**GLYMA_14G018300, Microtubule-associated protein MAP65-1a in Glycine max**

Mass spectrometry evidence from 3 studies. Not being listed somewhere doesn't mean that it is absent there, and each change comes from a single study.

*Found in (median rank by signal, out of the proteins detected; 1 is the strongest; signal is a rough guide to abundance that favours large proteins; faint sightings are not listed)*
  root | no. 900 of 5500 (1 study)
  radicle | no. 1000 of 3100 (1 study)
  leaf | no. 3500 of 7200 (1 study)